== Ubiquitin-like protein MDY2 (MDY2) in Saccharomyces cerevisiae ==

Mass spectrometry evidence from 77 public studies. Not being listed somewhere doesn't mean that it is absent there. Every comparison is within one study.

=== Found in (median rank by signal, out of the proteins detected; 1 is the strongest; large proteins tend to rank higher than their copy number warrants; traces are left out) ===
- meiotic cells	#640 of 2600 (1 study)
- cultured cells	#900 of 3000 (74 studies, middle half 710 to 1100)
- colonies	#920 of 2500 (1 study)

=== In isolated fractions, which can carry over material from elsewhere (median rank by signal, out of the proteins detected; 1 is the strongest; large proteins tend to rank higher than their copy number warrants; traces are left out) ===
- cultured cells, 78,000 g pellet	#390 of 2800 (1 study)
- cultured cells, nucleus	#530 of 3300 (1 study)
- cultured cells, 24,000 g pellet	#740 of 3400 (1 study)
- cultured cells, 12,000 g pellet	#1100 of 3600 (1 study)

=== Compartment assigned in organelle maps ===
- cytosol	yeast cells

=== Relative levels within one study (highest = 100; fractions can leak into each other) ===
- fractions of cultured cells: 78,000 g pellet 100, 24,000 g pellet 52, 12,000 g pellet 37, 1,000 g pellet 36, down to 3,000 g pellet 30

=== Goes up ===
- 10 h vs 0 h in sporulation medium [diploid SK1 budding yeast cells]: 1.7x (n=3)
- spe1 deletion vs wild type, both under 6 h nitrogen starvation [Saccharomyces cerevisiae BY4741 yeast cells]: 1.6x (n=4)

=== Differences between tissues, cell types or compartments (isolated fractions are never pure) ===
- Elo3-isolated ER membranes vs whole cell lysate [Saccharomyces cerevisiae cells expressing Elo3 bait grown in SCD complete medium]: 2.8x lower (n=3)
- Rtn1-isolated ER membranes vs whole cell lysate [Saccharomyces cerevisiae cells expressing Rtn1 bait grown in SCD complete medium]: 2.9x lower (n=3)